# Abra (Actin-binding Rho-activating protein), Mus musculus [Q8BUZ1]

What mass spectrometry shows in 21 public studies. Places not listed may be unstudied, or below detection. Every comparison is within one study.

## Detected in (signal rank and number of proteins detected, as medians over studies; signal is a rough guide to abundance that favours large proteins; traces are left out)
* skeletal muscle fibers: no. 920 of 1600 (2 studies, 580 to 1200)
* skeletal muscle: no. 1500 of 3700 (6 studies, 1100 to 2900)
* soleus muscle: no. 1700 of 4800 (3 studies, 1100 to 2100)
* diaphragm: no. 2200 of 6100 (1 study)
* quadriceps muscle: no. 1900 of 4200 (2 studies, 1500 to 2300)
* muscle: no. 2000 of 3500 (1 study)
* tibialis anterior muscle: no. 1900 of 2800 (1 study)
* gastrocnemius muscle: no. 2300 of 4100 (3 studies, 1700 to 2800)

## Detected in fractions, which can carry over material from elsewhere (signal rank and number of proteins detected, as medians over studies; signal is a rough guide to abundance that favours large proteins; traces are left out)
* skeletal muscle, insoluble fraction: no. 410 of 1800 (1 study)

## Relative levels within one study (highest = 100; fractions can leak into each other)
* skeletal muscle 100, heart 21

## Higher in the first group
* gastrocnemius muscle of adult male mice | muscle-specific Taz knockout vs wild type, both on high-fat diet with fish oil | 1.6x (n=4)
* heart tissue of adult mice | transverse aortic constriction (7 days) vs sham surgery (7 days) | 2.1x (n=4)
* hearts of mice | Rbm20-R636Q homozygous (DCM) vs wild type, both given PBS | 1.4x (n=4)
* hearts of adult C57BL/6J mice | Alpk3 W1538X mutant (control AAV9) vs wild type | 2.5x (n=5)
* tibialis anterior skeletal muscle of adult mice | p300/CBP double knockout (day 3) vs wild type | 1.9x (n=3)
* tibialis anterior skeletal muscle of adult mice | p300/CBP double knockout (day 5) vs wild type | 2.7x (n=3)